## Plasmodium falciparum PF3D7_1342800 (phosphoenolpyruvate carboxykinase (ATP)) [Q8IDR1]

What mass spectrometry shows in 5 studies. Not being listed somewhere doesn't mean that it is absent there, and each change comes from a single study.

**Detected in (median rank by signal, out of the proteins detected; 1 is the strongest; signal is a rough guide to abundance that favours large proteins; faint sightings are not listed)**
* asexual blood stage (Plasmodium falciparum with Homo sapiens) — rank 1000 of 5900 (1 study)
* cultured cells — rank 1200 of 3800 (2 studies, 1000 to 1500)
* stage V gametocytes — rank 1100 of 2300 (1 study)
* cultured cells (Plasmodium falciparum with Homo sapiens) — rank 1400 of 2600 (1 study)